# ABCC3, ABC-type glutathione-S-conjugate transporter in Sus scrofa

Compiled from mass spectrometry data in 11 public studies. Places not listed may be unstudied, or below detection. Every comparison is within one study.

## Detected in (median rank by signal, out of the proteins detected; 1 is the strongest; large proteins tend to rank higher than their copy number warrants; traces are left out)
• anterior pituitary cells [no. 220 of 6400 (1 study)]
• pancreatic ductal organoids [no. 700 of 8300 (1 study)]
• proximal colon [no. 540 of 3500 (1 study)]
• bladder urothelium [no. 260 of 490 (1 study)]
• cecum [no. 700 of 3500 (1 study)]
• endometrium [no. 960 of 5100 (1 study)]
• duodenum [no. 890 of 3500 (1 study)]
• stomach pylorus [no. 1100 of 3000 (1 study)]
• distal colon [no. 1200 of 3200 (1 study)]
• IPEC-J2 cells (Sus scrofa with Salmonella enterica) [no. 990 of 2100 (1 study)]
• pancreas [no. 1900 of 6900 (1 study)]
• IPEC-J2 cells [no. 1100 of 2000 (1 study)]
• jejunum [no. 1800 of 3500 (1 study)]
• ileum [no. 1800 of 3300 (1 study)]
• liver [no. 2800 of 5600 (1 study)]
• lung [no. 3000 of 6100 (1 study)]
• lung [no. 2800 of 4600 (1 study)]

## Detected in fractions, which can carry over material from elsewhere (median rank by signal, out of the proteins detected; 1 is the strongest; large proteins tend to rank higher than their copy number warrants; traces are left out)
• gastric parietal cells, stimulation-associated vesicles [no. 330 of 2400 (1 study)]
• gastric parietal cells, tubulovesicles [no. 540 of 2400 (1 study)]